Caenorhabditis elegans spl-3, Sphingosine Phosphate Lyase [Q966E7]

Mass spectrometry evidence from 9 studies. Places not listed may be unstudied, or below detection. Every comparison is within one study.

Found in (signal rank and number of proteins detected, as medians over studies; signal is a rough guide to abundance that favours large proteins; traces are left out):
* young adult | #1700 of 4900 (1 study)
* whole animal | #1800 of 5500 (2 studies, 1400 to 2200)
* whole organism | #2100 of 4900 (3 studies, 2000 to 3200)

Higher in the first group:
* single whole adult Caenorhabditis elegans worms | adult day 10 vs adult day 1 | 2.2x (n=10)
* single whole adult Caenorhabditis elegans worms | adult day 5 vs adult day 1 | 2.1x (n=11)
* single whole aged Caenorhabditis elegans worms | mobility class C vs mobility class B | 1.7x (n=10)
* insoluble fraction of lysate from non-synchronized hsp-17 deletion Caenorhabditis elegans heated at 37 °C | added Sip1 vs no added chaperone | 6.2x (n=4)

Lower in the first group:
* soluble fraction of lysate from non-synchronized hsp-17 deletion Caenorhabditis elegans heated at 37 °C | added Hsp17 vs no added chaperone | 1.6x (n=4)
* soluble fraction of lysate from non-synchronized hsp-17 deletion Caenorhabditis elegans heated at 37 °C | added Sip1 vs no added chaperone | 2.5x (n=4)
* whole 4-day-old adult Caenorhabditis elegans EG1285 unc-47p::GFP GABAergic reporter worms | 200 µg/mL silica nanoparticles vs water mock control | 2.2x (n=6)

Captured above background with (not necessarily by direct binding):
* streptavidin pull-downs from whole-worm lysates of Caenorhabditis elegans | SUTU-7::TurboID pull-down vs rab-3 promoter TurboID control pull-down | 290x (n=3)